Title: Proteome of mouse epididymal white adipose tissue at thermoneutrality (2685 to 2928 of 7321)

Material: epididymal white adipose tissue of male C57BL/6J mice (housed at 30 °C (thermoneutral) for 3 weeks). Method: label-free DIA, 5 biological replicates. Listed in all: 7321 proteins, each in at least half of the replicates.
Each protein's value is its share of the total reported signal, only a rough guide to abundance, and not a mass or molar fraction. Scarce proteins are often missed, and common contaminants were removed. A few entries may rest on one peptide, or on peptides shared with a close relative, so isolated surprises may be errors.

rank	gene	accession	protein	abundance (ppm)	detected in
2685	Galns	Q571E4	N-acetylgalactosamine-6-sulfatase	29	5/5
2686	Arsb	P50429	Arylsulfatase B	29	5/5
2687	Map3k20	Q9ESL4	Mitogen-activated protein kinase kinase kinase 20	29	5/5
2688	Akt1/Akt2	P31750	RAC-alpha serine/threonine-protein kinase	29	5/5
2689	Sec63	Q8VHE0	Translocation protein SEC63 homolog	29	5/5
2690	Creg1	O88668	Protein CREG1	29	5/5
2691	Pofut1	Q91ZW2	GDP-fucose protein O-fucosyltransferase 1	29	5/5
2692	Arhgef7	Q9ES28	Rho guanine nucleotide exchange factor 7	29	5/5
2693	Insr	P15208	Insulin receptor	29	5/5
2694	Rpa2	Q62193	Replication protein A 32 kDa subunit	29	5/5
2695	Pals2	Q9JLB0	Protein PALS2	29	5/5
2696	Uba5	Q8VE47	Ubiquitin-like modifier-activating enzyme 5	29	5/5
2697	Skic2	Q6NZR5	Superkiller complex protein 2	29	5/5
2698	Lrrn4	P59383	Leucine-rich repeat neuronal protein 4	29	5/5
2699	Vps18	Q8R307	Vacuolar protein sorting-associated protein 18 homolog	29	5/5
2700	Cbx1	P83917	Chromobox protein homolog 1	29	5/5
2701	Lyplal1	Q3UFF7	Lysophospholipase-like protein 1	29	5/5
2702	Ankfy1	Q810B6	Rabankyrin-5	29	5/5
2703	Sphk2	Q9JIA7	Sphingosine kinase 2	29	5/5
2704	Slc4a2	P13808	Anion exchange protein 2	29	5/5
2705	Rprd1b	Q9CSU0	Regulation of nuclear pre-mRNA domain-containing protein 1B	29	5/5
2706	Rae1	Q8C570	mRNA export factor	29	5/5
2707	Q9CPS8	Q9CPS8	Small membrane A-kinase anchor protein	29	5/5
2708	C1qc	Q02105	Complement C1q subcomponent subunit C	29	5/5
2709	Eny2	Q9JIX0	Transcription and mRNA export factor ENY2	29	5/5
2710	Vbp1	P61759	Prefoldin subunit 3	29	5/5
2711	Ormdl3	Q9CPZ6	ORM1-like protein 3	29	5/5
2712	Gnao1	P18872	Guanine nucleotide-binding protein G(o) subunit alpha	29	5/5
2713	Eppk1/Plec	Q8R0W0	Epiplakin	29	5/5
2714	Pfas	Q5SUR0	Phosphoribosylformylglycinamidine synthase	29	5/5
2715	Ugt1a7	Q6ZQM8	UDP-glucuronosyltransferase 1A7	29	5/5
2716	Adam17	Q9Z0F8	Disintegrin and metalloproteinase domain-containing protein 17	29	5/5
2717	Mcfd2	Q8K5B2	Multiple coagulation factor deficiency protein 2 homolog	29	5/5
2718	Sdhaf4	Q8BTE0	Succinate dehydrogenase assembly factor 4, mitochondrial	29	5/5
2719	Ppcs	Q8VDG5	Phosphopantothenate--cysteine ligase	29	5/5
2720	Lancl2	Q9JJK2	LanC-like protein 2	29	5/5
2721	Flii	Q9JJ28	Protein flightless-1 homolog	29	5/5
2722	Itgb2	P11835	Integrin beta-2	29	5/5
2723	Pabpn1	Q8CCS6	Polyadenylate-binding protein 2	29	5/5
2724	Ado	Q6PDY2	2-aminoethanethiol dioxygenase	29	5/5
2725	Rpl37a	P61514	Large ribosomal subunit protein eL43	29	5/5
2726	Tmem30a	Q8VEK0	Cell cycle control protein 50A	29	5/5
2727	Sf3b6	P59708	Splicing factor 3B subunit 6	29	5/5
2728	Plp2	Q9R1Q7	Proteolipid protein 2	29	5/5
2729	P01796	P01796	Ig heavy chain V-III region A4	29	5/5
2730	P3h1	Q3V1T4	Prolyl 3-hydroxylase 1	29	5/5
2731	Tpmt	O55060	Thiopurine S-methyltransferase	29	5/5
2732	Rbm39	Q8VH51	RNA-binding protein 39	29	5/5
2733	Pir	Q9D711	Pirin	29	5/5
2734	Nek7	Q9ES74	Serine/threonine-protein kinase Nek7	29	5/5
2735	Slc43a1	Q8BSM7	Large neutral amino acids transporter small subunit 3	29	5/5
2736	Wdr77	Q99J09	Methylosome protein WDR77	29	5/5
2737	Spag9	Q58A65	C-Jun-amino-terminal kinase-interacting protein 4	29	5/5
2738	Dnajb2	Q9QYI5	DnaJ homolog subfamily B member 2	28	5/5
2739	Tbc1d13	Q8R3D1	TBC1 domain family member 13	28	5/5
2740	Gng11	P61953	Guanine nucleotide-binding protein G(I)/G(S)/G(O) subunit gamma-11	28	5/5
2741	Rhot1	Q8BG51	Mitochondrial Rho GTPase 1	28	5/5
2742	Gfer	P56213	FAD-linked sulfhydryl oxidase ALR	28	5/5
2743	Gnpat	P98192	Dihydroxyacetone phosphate acyltransferase	28	5/5
2744	Poglut3	G5E897	Protein O-glucosyltransferase 3	28	5/5
2745	Obscn	A2AAJ9	Obscurin	28	5/5
2746	Washc4	Q3UMB9	WASH complex subunit 4	28	5/5
2747	Retnla	Q9EP95	Resistin-like alpha	28	5/5
2748	Bag5	Q8CI32	BAG family molecular chaperone regulator 5	28	5/5
2749	Ear1	P97426	Eosinophil cationic protein 1	28	5/5
2750	Xpo7	Q9EPK7	Exportin-7	28	5/5
2751	Btf3	Q64152	Transcription factor BTF3	28	5/5
2752	Stam2	O88811	Signal transducing adapter molecule 2	28	5/5
2753	Pcyt2	Q922E4	Ethanolamine-phosphate cytidylyltransferase	28	5/5
2754	Pld4	Q8BG07	5'-3' exonuclease PLD4	28	5/5
2755	Cul5	Q9D5V5	Cullin-5	28	5/5
2756	Hgfac	Q9R098	Hepatocyte growth factor activator serine protease	28	5/5
2757	Ensa	P60840	Alpha-endosulfine	28	5/5
2758	Xpot	Q9CRT8	Exportin-T	28	5/5
2759	Rab4a/Rab4b	P56371	Ras-related protein Rab-4A	28	5/5
2760	B3glct	Q8BHT6	Beta-1,3-glucosyltransferase	28	5/5
2761	P4ha1	Q60715	Prolyl 4-hydroxylase subunit alpha-1	28	5/5
2762	Arxes1/Arxes2	C0HK79	Adipocyte-related X-chromosome expressed sequence 1	28	5/5
2763	Tor1aip2	Q8BYU6	Torsin-1A-interacting protein 2	28	5/5
2764	Pecr	Q99MZ7	Peroxisomal trans-2-enoyl-CoA reductase	28	5/5
2765	Eif1a/Eif1ax	Q60872	Eukaryotic translation initiation factor 1A	28	5/5
2766	Nfkb1	P25799	Nuclear factor NF-kappa-B p105 subunit	28	5/5
2767	Cryzl2	Q3UNZ8	Quinone oxidoreductase-like protein 2	28	5/5
2768	Heatr5a	Q5PRF0	HEAT repeat-containing protein 5A	28	5/5
2769	Rtn2	O70622	Reticulon-2	28	5/5
2770	Dennd10	Q9D8N2	DENN domain-containing protein 10	28	5/5
2771	Rab22a/Rab31	P35285	Ras-related protein Rab-22A	28	5/5
2772	Ccdc91	Q9D8L5	Coiled-coil domain-containing protein 91	28	5/5
2773	Stard10	Q9JMD3	START domain-containing protein 10	28	5/5
2774	Rigi	Q6Q899	Antiviral innate immune response receptor RIG-I	28	5/5
2775	Snf8	Q9CZ28	Vacuolar-sorting protein SNF8	28	5/5
2776	Arhgef12	Q8R4H2	Rho guanine nucleotide exchange factor 12	28	5/5
2777	Lgals9	O08573	Galectin-9	28	5/5
2778	Lclat1	Q3UN02	Lysocardiolipin acyltransferase 1	28	5/5
2779	Ctbs	Q8R242	Di-N-acetylchitobiase	28	5/5
2780	Hmox1	P14901	Heme oxygenase 1	28	5/5
2781	Babam2	Q8K3W0	BRISC and BRCA1-A complex member 2	28	5/5
2782	Serinc3	Q9QZI9	Serine incorporator 3	28	5/5
2783	Nt5c2	Q3V1L4	Cytosolic purine 5'-nucleotidase	28	5/5
2784	Pfn2	Q9JJV2	Profilin-2	28	5/5
2785	Efnb1	P52795	Ephrin-B1	28	5/5
2786	Hdhd3	Q9CYW4	Haloacid dehalogenase-like hydrolase domain-containing protein 3	28	5/5
2787	Cdc42bpb	Q7TT50	Serine/threonine-protein kinase MRCK beta	28	5/5
2788	Supt4h1a/Supt4h1b	P63271	Transcription elongation factor SPT4-A	28	5/5
2789	Spon1	Q8VCC9	Spondin-1	28	5/5
2790	Commd8	Q9CZG3	COMM domain-containing protein 8	27	5/5
2791	Fam171a2	A2A699	Protein FAM171A2	27	4/5
2792	Cab39	Q06138	Calcium-binding protein 39	27	5/5
2793	Lima1	Q9ERG0	LIM domain and actin-binding protein 1	27	5/5
2794	Adgre5	Q9Z0M6	Adhesion G protein-coupled receptor E5	27	5/5
2795	Zbtb8os	Q505B7	Protein archease	27	5/5
2796	Arf2	Q8BSL7	ADP-ribosylation factor 2	27	5/5
2797	Ubfd1	Q78JW9	Ubiquitin domain-containing protein UBFD1	27	5/5
2798	Slmap	Q3URD3	Sarcolemmal membrane-associated protein	27	5/5
2799	Zc3hav1	Q3UPF5	Zinc finger CCCH-type antiviral protein 1	27	5/5
2800	Nadk2	Q8C5H8	NAD kinase 2, mitochondrial	27	5/5
2801	Ifnar2	O35664	Interferon alpha/beta receptor 2	27	5/5
2802	Alg2	Q9DBE8	Alpha-1,3/1,6-mannosyltransferase ALG2	27	5/5
2803	Atad1	Q9D5T0	Outer mitochondrial transmembrane helix translocase	27	5/5
2804	Bscl2	Q9Z2E9	Seipin	27	5/5
2805	Ciao1	Q99KN2	Probable cytosolic iron-sulfur protein assembly protein CIAO1	27	5/5
2806	Cyb5r1	Q9DB73	NADH-cytochrome b5 reductase 1	27	5/5
2807	Jagn1	Q5XKN4	Protein jagunal homolog 1	27	5/5
2808	Sh3kbp1	Q8R550	SH3 domain-containing kinase-binding protein 1	27	5/5
2809	Mlkl	Q9D2Y4	Mixed lineage kinase domain-like protein	27	5/5
2810	Itgav	P43406	Integrin alpha-V	27	5/5
2811	Setd3	Q91WC0	Actin-histidine N-methyltransferase	27	5/5
2812	Scamp2	Q9ERN0	Secretory carrier-associated membrane protein 2	27	5/5
2813	Tmem19	Q91W52	Transmembrane protein 19	27	5/5
2814	Arsa	P50428	Arylsulfatase A	27	5/5
2815	Osbpl1a	Q91XL9	Oxysterol-binding protein-related protein 1	27	5/5
2816	Itgb5	O70309	Integrin beta-5	27	5/5
2817	Rabggta	Q9JHK4	Geranylgeranyl transferase type-2 subunit alpha	27	5/5
2818	Ccdc6	D3YZP9	Coiled-coil domain-containing protein 6	27	5/5
2819	Atxn2l	Q7TQH0	Ataxin-2-like protein	27	5/5
2820	Adrm1	Q9JKV1	Proteasomal ubiquitin receptor ADRM1	27	5/5
2821	Pycr2/Pycr1	Q922Q4	Pyrroline-5-carboxylate reductase 2	27	5/5
2822	Rbbp7	Q60973	Histone-binding protein RBBP7	27	5/5
2823	Pf4	Q9Z126	Platelet factor 4	27	5/5
2824	Mlf1	Q9QWV4	Myeloid leukemia factor 1	27	3/5
2825	Rps29	P62274	Small ribosomal subunit protein uS14	27	5/5
2826	Nup160	Q9Z0W3	Nuclear pore complex protein Nup160	27	5/5
2827	Hsph1	Q61699	Heat shock protein 105 kDa	27	5/5
2828	Vps4a	Q8VEJ9	Vacuolar protein sorting-associated protein 4A	27	5/5
2829	Osbpl11	Q8CI95	Oxysterol-binding protein-related protein 11	27	5/5
2830	Rdh14	Q9ERI6	Retinol dehydrogenase 14	27	5/5
2831	Prcp	Q7TMR0	Lysosomal Pro-X carboxypeptidase	27	5/5
2832	Actr10	Q9QZB7	Actin-related protein 10	27	5/5
2833	Acsl4	Q9QUJ7	Long-chain-fatty-acid--CoA ligase 4	27	5/5
2834	Ikbip	Q9DBZ1	Inhibitor of nuclear factor kappa-B kinase-interacting protein	27	5/5
2835	Fbxo4	Q8CHQ0	F-box only protein 4	27	5/5
2836	Tial1	P70318	Nucleolysin TIAR	27	5/5
2837	Gucy1b1	O54865	Guanylate cyclase soluble subunit beta-1	27	5/5
2838	Map7d1	A2AJI0	MAP7 domain-containing protein 1	27	5/5
2839	Raly	Q64012	RNA-binding protein Raly	27	5/5
2840	Mtr	A6H5Y3	Methionine synthase	27	5/5
2841	Timm8a1	Q9WVA2	Mitochondrial import inner membrane translocase subunit Tim8 A	27	5/5
2842	Mrps30	Q9D0G0	Large ribosomal subunit protein mL65	27	5/5
2843	Snrnp200	Q6P4T2	U5 small nuclear ribonucleoprotein 200 kDa helicase	27	5/5
2844	F13b	Q07968	Coagulation factor XIII B chain	27	5/5
2845	Ei24	Q61070	Etoposide-induced protein 2.4	27	5/5
2846	Npl	Q9DCJ9	N-acetylneuraminate lyase	27	5/5
2847	Ctsf	Q9R013	Cathepsin F	27	5/5
2848	Rnf185	Q91YT2	E3 ubiquitin-protein ligase RNF185	27	5/5
2849	Acbd3	Q8BMP6	Golgi resident protein GCP60	27	5/5
2850	Selenof	Q9ERR7	Selenoprotein F	27	5/5
2851	Stat6	P52633	Signal transducer and transcription activator 6	27	5/5
2852	Acap2	Q6ZQK5	Arf-GAP with coiled-coil, ANK repeat and PH domain-containing protein 2	26	5/5
2853	Trip6	Q9Z1Y4	Thyroid receptor-interacting protein 6	26	5/5
2854	Tradd	Q3U0V2	Tumor necrosis factor receptor type 1-associated DEATH domain protein	26	5/5
2855	Efr3a	Q8BG67	Protein EFR3 homolog A	26	5/5
2856	Hnrnph2	P70333	Heterogeneous nuclear ribonucleoprotein H2	26	5/5
2857	Fkbp7	O54998	Peptidyl-prolyl cis-trans isomerase FKBP7	26	5/5
2858	P01680	P01680	Ig kappa chain V-IV region S107B	26	5/5
2859	Bnip3	O55003	BCL2/adenovirus E1B 19 kDa protein-interacting protein 3	26	5/5
2860	Spg21	Q9CQC8	Maspardin	26	5/5
2861	Ptprc	P06800	Receptor-type tyrosine-protein phosphatase C	26	5/5
2862	Phf5a	P83870	PHD finger-like domain-containing protein 5A	26	5/5
2863	Sf3b4	Q8QZY9	Splicing factor 3B subunit 4	26	5/5
2864	Ap3s1	Q9DCR2	AP-3 complex subunit sigma-1	26	5/5
2865	Prkra	Q9WTX2	Interferon-inducible double-stranded RNA-dependent protein kinase activator A	26	5/5
2866	Hykk	Q5U5V2	Hydroxylysine kinase	26	5/5
2867	Nck1	Q99M51	SH2/SH3 adapter protein Nck1	26	5/5
2868	Pgap2	Q3TQR0	Acyltransferase PGAP2	26	3/5
2869	Osbpl9	A2A8Z1	Oxysterol-binding protein-related protein 9	26	5/5
2870	As3mt	Q91WU5	Arsenite methyltransferase	26	5/5
2871	Slk	O54988	STE20-like serine/threonine-protein kinase	26	5/5
2872	Far1	Q922J9	Fatty acyl-CoA reductase 1	26	5/5
2873	Etfrf1	Q91V16	Electron transfer flavoprotein regulatory factor 1	26	5/5
2874	Scrn2	Q8VCA8	Secernin-2	26	5/5
2875	Mapkapk2/Mapkapk3/Prkx	P49138	MAP kinase-activated protein kinase 2	26	5/5
2876	Snrpa1	P57784	U2 small nuclear ribonucleoprotein A'	26	5/5
2877	Ppcdc	Q8BZB2	Phosphopantothenoylcysteine decarboxylase	26	5/5
2878	Strn3	Q9ERG2	Striatin-3	26	5/5
2879	Golph3	Q9CRA5	Golgi phosphoprotein 3	26	5/5
2880	Tmem135	Q9CYV5	Transmembrane protein 135	26	5/5
2881	Ranbp2	Q9ERU9	E3 SUMO-protein ligase RanBP2	26	5/5
2882	Tmem120b	Q3TA38	Transmembrane protein 120B	26	5/5
2883	Wasf2	Q8BH43	Actin-binding protein WASF2	26	5/5
2884	Ndufv3	Q8BK30	NADH dehydrogenase [ubiquinone] flavoprotein 3, mitochondrial	26	5/5
2885	Pex16	Q91XC9	Peroxisomal membrane protein PEX16	26	5/5
2886	P01843	P01843	Ig lambda-1 chain C region	26	5/5
2887	Ap3m1	Q9JKC8	AP-3 complex subunit mu-1	26	5/5
2888	Tgfb1i1	Q62219	Transforming growth factor beta-1-induced transcript 1 protein	26	5/5
2889	Mbl1	P39039	Mannose-binding protein A	26	5/5
2890	Mob2	Q8VI63	MOB kinase activator 2	26	5/5
2891	Ppp5c	Q60676	Serine/threonine-protein phosphatase 5	26	5/5
2892	Ate1	Q9Z2A5	Arginyl-tRNA--protein transferase 1	26	5/5
2893	F10	O88947	Coagulation factor X	26	5/5
2894	Pafah1b3	Q61205	Platelet-activating factor acetylhydrolase IB subunit alpha1	26	5/5
2895	Nop56	Q9D6Z1	Nucleolar protein 56	26	5/5
2896	Yes1	Q04736	Tyrosine-protein kinase Yes	26	5/5
2897	Afg1l	Q3V384	AFG1-like ATPase	26	5/5
2898	Mrps28	Q9CY16	Small ribosomal subunit protein bS1m	26	5/5
2899	Ssb	P32067	Lupus La protein homolog	26	5/5
2900	Ccar2	Q8VDP4	Cell cycle and apoptosis regulator protein 2	26	5/5
2901	Pak3/Pak2	Q61036	Serine/threonine-protein kinase PAK 3	26	5/5
2902	Colgalt1	Q8K297	Procollagen galactosyltransferase 1	26	5/5
2903	Gapvd1	Q6PAR5	GTPase-activating protein and VPS9 domain-containing protein 1	26	5/5
2904	Rnaset2a/Rnaset2b	C0HKG5	Ribonuclease T2-A	26	5/5
2905	Naa50	Q6PGB6	N-alpha-acetyltransferase 50	26	5/5
2906	Pigt	Q8BXQ2	GPI-anchor transamidase component PIGT	26	5/5
2907	Limd1	Q9QXD8	LIM domain-containing protein 1	26	5/5
2908	Dock11/Dock9	A2AF47	Dedicator of cytokinesis protein 11	26	5/5
2909	Adgrg2	Q8CJ12	Adhesion G-protein coupled receptor G2	26	5/5
2910	Magee1	Q6PCZ4	Melanoma-associated antigen E1	26	5/5
2911	Rhag	Q9QUT0	Ammonium transporter Rh type A	26	5/5
2912	C1qa	P98086	Complement C1q subcomponent subunit A	26	5/5
2913	Sap18	O55128	Histone deacetylase complex subunit SAP18	26	5/5
2914	Cisd2	Q9CQB5	CDGSH iron-sulfur domain-containing protein 2	26	5/5
2915	Psmg1	Q9JK23	Proteasome assembly chaperone 1	26	5/5
2916	Nup214	Q80U93	Nuclear pore complex protein Nup214	26	5/5
2917	Rcc1	Q8VE37	Regulator of chromosome condensation	26	5/5
2918	Plekhf2	Q91WB4	Pleckstrin homology domain-containing family F member 2	25	5/5
2919	Plxdc2	Q9DC11	Plexin domain-containing protein 2	25	5/5
2920	Ndufa1	O35683	NADH dehydrogenase [ubiquinone] 1 alpha subcomplex subunit 1	25	5/5
2921	Casp3	P70677	Caspase-3	25	5/5
2922	Plbd1	Q8VCI0	Phospholipase B-like 1	25	5/5
2923	Timm10	P62073	Mitochondrial import inner membrane translocase subunit Tim10	25	5/5
2924	Rab29/Rab32	Q91YQ1	Ras-related protein Rab-7L1	25	5/5
2925	Vmp1	Q99KU0	Vacuole membrane protein 1	25	5/5
2926	Tlcd1	Q99JT6	TLC domain-containing protein 1	25	5/5
2927	Papss1	Q60967	Bifunctional 3'-phosphoadenosine 5'-phosphosulfate synthase 1	25	5/5
2928	Map3k10	Q66L42	Mitogen-activated protein kinase kinase kinase 10	25	4/5